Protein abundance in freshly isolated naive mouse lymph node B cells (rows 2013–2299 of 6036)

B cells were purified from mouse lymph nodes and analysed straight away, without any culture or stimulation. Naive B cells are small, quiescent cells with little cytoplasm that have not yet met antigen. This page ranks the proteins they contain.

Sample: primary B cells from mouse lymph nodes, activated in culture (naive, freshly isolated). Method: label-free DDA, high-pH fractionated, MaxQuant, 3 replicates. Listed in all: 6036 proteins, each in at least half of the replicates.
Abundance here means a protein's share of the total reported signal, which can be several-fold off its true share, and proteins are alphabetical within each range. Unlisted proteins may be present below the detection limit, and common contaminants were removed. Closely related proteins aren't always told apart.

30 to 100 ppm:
AP2-associated protein kinase 1 (Aak1); Alanyl-tRNA editing protein Aarsd1 (Aarsd1); ATP-binding cassette sub-family F member 2 (Abcf2); Lysophosphatidylserine lipase ABHD12 (Abhd12); Costars family protein ABRACL (Abracl); BRISC complex subunit Abraxas 2 (Abraxas2); Acetyl-CoA carboxylase 1 (Acaca); Golgi resident protein GCP60 (Acbd3); Acyl-coenzyme A thioesterase 13 (Acot13); Long-chain-fatty-acid--CoA ligase 1 (Acsl1); Aminoacylase-1 (Acy1); Alkyldihydroxyacetonephosphate synthase, peroxisomal (Agps); A-kinase anchor protein 12 (Akap12); Ankyrin repeat and KH domain containing 1 (Ankhd1); Serine/threonine-protein kinase A-Raf (Araf); ADP-ribosylation factor GTPase-activating protein 2 (Arfgap2); Arginine and glutamate-rich protein 1 (Arglu1); Rho GTPase-activating protein 26 (Arhgap26); Rho GTPase-activating protein 27 (Arhgap27); Arsenite methyltransferase (As3mt); Set1/Ash2 histone methyltransferase complex subunit ASH2 (Ash2l); ATPase family, AAA domain containing 2B (Atad2b); Serine-protein kinase ATM (Atm); V-type proton ATPase subunit C 1 (Atp6v1c1); V-type proton ATPase subunit G 1 (Atp6v1g1); V-type proton ATPase subunit H (Atp6v1h); Beta-1,4 N-acetylgalactosaminyltransferase 1 (B4galnt1); BRISC and BRCA1-A complex member 2 (Babam2); BAG family molecular chaperone regulator 1 (Bag1).
BAG family molecular chaperone regulator 5 (Bag5); Barrier-to-autointegration factor (Banf1); Beclin-1 (Becn1); Dual E2 ubiquitin-conjugating enzyme/E3 ubiquitin-protein ligase BIRC6 (Birc6); UPF0696 protein C11orf68 homolog (Bles03); BolA-like protein 2 (Bola2); Lys-63-specific deubiquitinase BRCC36 (Brcc3); B-TFIID TATA-box binding protein associated factor 1 (Btaf1); B- and T-lymphocyte attenuator (Btla); Bystin (Bysl); eIF5-mimic protein 1 (Bzw2); Capping protein, Arp2/3 and myosin-I linker protein 2 (Carmil2); Caspase-6 (Casp6); Coiled-coil domain-containing protein 22 (Ccdc22); Coiled-coil domain-containing protein 93 (Ccdc93); Cyclin-K (Ccnk); B-lymphocyte antigen CD19 (Cd19); CD2 antigen cytoplasmic tail-binding protein 2 (Cd2bp2); B-cell differentiation antigen CD72 (Cd72); CDP-diacylglycerol--inositol 3-phosphatidyltransferase (Cdipt); Cyclin-dependent kinase 9 (Cdk9); Phosphatidate cytidylyltransferase 2 (Cds2); CLIP-associating protein 2 (Clasp2); CKLF-like MARVEL transmembrane domain-containing protein 7 (Cmtm7); CCR4-NOT transcription complex subunit 9 (Cnot9); Protein canopy homolog 3 (Cnpy3); Coronin-2A (Coro2a); Cytochrome c oxidase subunit 5B, mitochondrial (Cox5b); Oxygen-dependent coproporphyrinogen-III oxidase, mitochondrial (Cpox).
Histone lysine acetyltransferase CREBBP (Crebbp); Cold shock domain-containing protein E1 (Csde1); CST complex subunit CTC1 (Ctc1); CXXC-type zinc finger protein 1 (Cxxc1); Cytochrome b5 (Cyb5a); Lariat debranching enzyme (Dbr1); mRNA-decapping enzyme 1A (Dcp1a); DCN1-like protein 1 (Dcun1d1); ATP-dependent RNA helicase DDX24 (Ddx24); Probable ATP-dependent RNA helicase DDX27 (Ddx27); Probable ATP-dependent RNA helicase DDX52 (Ddx52); ATP-dependent RNA helicase DHX29 (Dhx29); Diablo IAP-binding mitochondrial protein (Diablo); Dimethyladenosine transferase (Dimt1); DnaJ homolog subfamily C member 2 (Dnajc2); Dr1-associated corepressor (Drap1); Developmentally-regulated GTP-binding protein 2 (Drg2); 3-beta-hydroxysteroid-Delta(8),Delta(7)-isomerase (Ebp); Delta(3,5)-Delta(2,4)-dienoyl-CoA isomerase, mitochondrial (Ech1); Zinc phosphodiesterase ELAC protein 2 (Elac2); Elongin-C (Eloc); Elongator complex protein 3 (Elp3); ER membrane protein complex subunit 1 (Emc1); Exosome complex component RRP46 (Exosc5); Protein FAM136A (Fam136a); Filamin A-interacting protein 1-like (Filip1l); Flavin-containing monooxygenase 5 (Fmo5); Forkhead box protein O1 (Foxo1); RNA-binding protein FXR1 (Fxr1).
N-acetylgalactosamine kinase (Galk2); Polypeptide N-acetylgalactosaminyltransferase 1 (Galnt1); Glutamine amidotransferase-like class 1 domain-containing protein 1 (Gatd1); 1,4-alpha-glucan-branching enzyme (Gbe1); Guanylate-binding protein 6 (Gbp6); GTPase IMAP family member 3 (Gimap3); Glutaredoxin-1 (Glrx); N-acetylglucosamine-6-sulfatase (Gns); Golgin subfamily A member 3 (Golga3); Glycogen synthase kinase-3 alpha (Gsk3a); General transcription factor II-I (Gtf2i); General transcription factor 3C polypeptide 4 (Gtf3c4); Very-long-chain (3R)-3-hydroxyacyl-CoA dehydratase 3 (Hacd3); HEAT repeat-containing protein 5B (Heatr5b); Hepatocyte growth factor-regulated tyrosine kinase substrate (Hgs); (3R)-3-hydroxyacyl-CoA dehydrogenase (Hsd17b8); Hsp70-binding protein 1 (Hspbp1); Serine protease HTRA2, mitochondrial (Htra2); Huntingtin (Htt); Immunoglobulin-binding protein 1 (Igbp1); L-amino-acid oxidase (Il4i1); Importin-9 (Ipo9); Integrin alpha-4 (Itga4); Integrin beta-7 (Itgb7); Inosine triphosphate pyrophosphatase (Itpa); Jupiter microtubule associated homolog 1 (Jpt1); Kinesin-like protein KIF2A (Kif2a); KRR1 small subunit processome component homolog (Krr1); Glutathione S-transferase LANCL1 (Lancl1).
Mitotic spindle assembly checkpoint protein MAD1 (Mad1l1); Dual specificity mitogen-activated protein kinase kinase 4 (Map2k4); Mitogen-activated protein kinase kinase kinase kinase 2 (Map4k2); Mitogen-activated protein kinase 3 (Mapk3); MAP kinase-activated protein kinase 2 (Mapkapk2); Myristoylated alanine-rich C-kinase substrate (Marcks); Protein max (Max); Methylcrotonoyl-CoA carboxylase subunit alpha, mitochondrial (Mccc1); Mini-chromosome maintenance complex-binding protein (Mcmbp); Menin (Men1); RNA N(6)-adenosine-methyltransferase METTL16 (Mettl16); MOB-like protein phocein (Mob4); Protein MON2 homolog (Mon2); 3-mercaptopyruvate sulfurtransferase (Mpst); Poly(A) RNA polymerase, mitochondrial (Mtpap); Myeloid-derived growth factor (Mydgf); Myelin expression factor 2 (Myef2); Marginal zone B- and B1-cell-specific protein (Mzb1); N-alpha-acetyltransferase 10 (Naa10); NEDD8-activating enzyme E1 regulatory subunit (Nae1); Arylamine N-acetyltransferase 2 (Nat2); Nuclear cap-binding protein subunit 2 (Ncbp2); Neutral cholesterol ester hydrolase 1 (Nceh1); NADH dehydrogenase [ubiquinone] 1 beta subcomplex subunit 11, mitochondrial (Ndufb11); NADH dehydrogenase [ubiquinone] iron-sulfur protein 5 (Ndufs5); Enhancer of filamentation 1 (Nedd9); Negative elongation factor A (Nelfa); Negative elongation factor B (Nelfb); Negative elongation factor D (Nelfcd).
MKI67 FHA domain-interacting nucleolar phosphoprotein (Nifk); Protein NipSnap homolog 3B (Nipsnap3b); Deaminated glutathione amidase (Nit1); Nucleoside diphosphate kinase 3 (Nme3); Nucleoplasmin-3 (Npm3); Nuclear receptor subfamily 2 group C member 2 (Nr2c2); Nuclear receptor-binding protein (Nrbp1); Nurim (Nrm); 5'-nucleotidase domain-containing protein 1 (Nt5dc1); Cytosolic Fe-S cluster assembly factor NUBP1 (Nubp1); ADP-sugar pyrophosphatase (Nudt5); Nucleoporin NUP35 (Nup35); Nucleoporin Nup37 (Nup37); Nuclear pore complex protein Nup50 (Nup50); Nuclear pore complex protein Nup54 (Nup54); Nuclear pore glycoprotein p62 (Nup62); Nuclear pore complex protein Nup88 (Nup88); Oxysterol-binding protein-related protein 8 (Osbpl8); Ubiquitin thioesterase otulin (Otulin); Polyadenylate-binding protein (Pabpc4); Platelet-activating factor acetylhydrolase IB subunit alpha2 (Pafah1b2); Phosphoprotein associated with glycosphingolipid-enriched microdomains 1 (Pag1); Poly(A)-specific ribonuclease PARN (Parn); Poly [ADP-ribose] polymerase 2 (Parp2); Protein mono-ADP-ribosyltransferase PARP9 (Parp9); Protein PBDC1 (Pbdc1); Propionyl-CoA carboxylase beta chain, mitochondrial (Pccb); Pre-mRNA cleavage complex 2 protein Pcf11 (Pcf11); PCI domain-containing protein 2 (Pcid2).
[Pyruvate dehydrogenase (acetyl-transferring)] kinase isozyme 3, mitochondrial (Pdk3); Serine/threonine-protein phosphatase PGAM5, mitochondrial (Pgam5); Lysine-specific demethylase PHF2 (Phf2); PHD finger protein 3 (Phf3); GPI-anchor transamidase component PIGS (Pigs); Peptidyl-prolyl cis-trans isomerase NIMA-interacting 1 (Pin1); Phosphatidylinositol 5-phosphate 4-kinase type-2 alpha (Pip4k2a); Mitochondrial-processing peptidase subunit alpha (Pmpca); Polyribonucleotide nucleotidyltransferase 1, mitochondrial (Pnpt1); DNA-directed RNA polymerase II subunit RPB3 (Polr2c); Peptidyl-prolyl cis-trans isomerase G (Ppig); Protein phosphatase 1A (Ppm1a); Serine/threonine-protein phosphatase 4 catalytic subunit (Ppp4c); Serine/threonine-protein phosphatase 4 regulatory subunit 2 (Ppp4r2); 5'-AMP-activated protein kinase subunit gamma-1 (Prkag1); Protein kinase C epsilon type (Prkce); Protein arginine N-methyltransferase 5 (Prmt5); Phosphoribosyl pyrophosphate synthase-associated protein 1 (Prpsap1); Protein PRRC2A (Prrc2a); Peroxiredoxin-like 2A (Prxl2a); PH and SEC7 domain-containing protein 4 (Psd4); PSME3-interacting protein (Psme3ip1); Phosphoserine phosphatase (Psph); Tyrosine-protein phosphatase non-receptor type 2 (Ptpn2); Tyrosine-protein phosphatase non-receptor type 23 (Ptpn23); Peptidyl-tRNA hydrolase 2, mitochondrial (Ptrh2); Pseudouridylate synthase 1 homolog (Pus1); Pseudouridylate synthase 7 homolog (Pus7); Paxillin (Pxn).
KH domain-containing RNA-binding protein QKI (Qki); Rab3 GTPase-activating protein non-catalytic subunit (Rab3gap2); Rab5 GDP/GTP exchange factor (Rabgef1); UV excision repair protein RAD23 homolog A (Rad23a); Ras-related protein Rap-2c (Rap2c); RNA-binding protein 4 (Rbm4); Receptor expression-enhancing protein 5 (Reep5); RNA exonuclease 4 (Rexo4); E3 ubiquitin-protein ligase BRE1A (Rnf20); E3 ubiquitin-protein ligase RNF31 (Rnf31); Large ribosomal subunit protein eL42 (Rpl36a); Active regulator of SIRT1 (Rps19bp1); Ras suppressor protein 1 (Rsu1); Sterile alpha motif domain-containing protein 9-like (Samd9l); Serine--tRNA ligase, mitochondrial (Sars2); Myotubularin-related protein 5 (Sbf1); Stromal cell-derived factor 2-like protein 1 (Sdf2l1); Succinate dehydrogenase cytochrome b560 subunit, mitochondrial (Sdhc); Translocation protein SEC62 (Sec62); Selenoprotein F (Selenof); Serine hydroxymethyltransferase, cytosolic (Shmt1); Sialic acid-binding Ig-like lectin 10 (Siglec10); Superkiller complex protein 3 (Skic3); Superkiller complex protein 8 (Skic8); Serine/threonine-protein kinase SMG1 (Smg1); Sorting nexin-20 (Snx20); Sorting nexin-27 (Snx27); Sperm-associated antigen 7 (Spag7); Spindlin-1 (Spin1).
Sepiapterin reductase (Spr); Spermidine synthase (Srm); Signal recognition particle 14 kDa protein (Srp14); Signal transducer and activator of transcription 2 (Stat2); STING ER exit protein (Steep1); Stomatin-like protein 2, mitochondrial (Stoml2); Striatin-interacting protein 1 (Strip1); ATP-dependent RNA helicase SUPV3L1, mitochondrial (Supv3l1); Surfeit locus protein 4 (Surf4); Synergin gamma (Synrg); TATA-box binding protein associated factor 4 (Taf4); TBC1 domain family member 5 (Tbc1d5); Transducin beta-like protein 3 (Tbl3); Telomeric repeat-binding factor 2 (Terf2); THO complex subunit 5 homolog (Thoc5); TIP41-like protein (Tiprl); 182 kDa tankyrase-1-binding protein (Tnks1bp1); Transportin-3 (Tnpo3); Target of EGR1 protein 1 (Toe1); Tropomyosin alpha-1 chain (Tpm1); Transformer-2 protein homolog alpha (Tra2a); Tumor necrosis factor receptor type 1-associated DEATH domain protein (Tradd); TNF receptor-associated factor 5 (Traf5); TSC22 domain family protein 4 (Tsc22d4); Pre-rRNA-processing protein TSR1 homolog (Tsr1); Tubulin gamma-1 chain (Tubg1); Gamma-tubulin complex component 2 (Tubgcp2); Speckle targeted PIP5K1A-regulated poly(A) polymerase (Tut1); Thioredoxin domain-containing protein 17 (Txndc17).
NEDD8-activating enzyme E1 catalytic subunit (Uba3); Ubiquitin-protein ligase E3A (Ube3a); Ubiquitin-fold modifier-conjugating enzyme 1 (Ufc1); Regulator of nonsense transcripts 2 (Upf2); Ubiquitin carboxyl-terminal hydrolase 15 (Usp15); Ubiquitin carboxyl-terminal hydrolase 47 (Usp47); Small subunit processome component 20 homolog (Utp20); Vesicle-associated membrane protein 3 (Vamp3); Guanine nucleotide exchange factor VAV2 (Vav2); Prefoldin subunit 3 (Vbp1); Protein virilizer homolog (Virma); Vacuolar protein sorting-associated protein 16 homolog (Vps16); Vacuolar protein sorting-associated protein 18 homolog (Vps18); Vacuolar protein sorting-associated protein 33B (Vps33b); Vam6/Vps39-like protein (Vps39); Vacuolar protein sorting-associated protein VTA1 homolog (Vta1); Wings apart-like protein homolog (Wapl); pre-mRNA 3' end processing protein WDR33 (Wdr33); WD repeat domain 36 (Wdr36); WD repeat-containing protein 44 (Wdr44); Y-box-binding protein 3 (Ybx3); YTH domain-containing protein 1 (Ythdc1); Zinc finger protein 143 (Znf143); Zinc finger protein 592 (Znf592); Zinc finger Ran-binding domain-containing protein 2 (Zranb2); Zyxin (Zyx).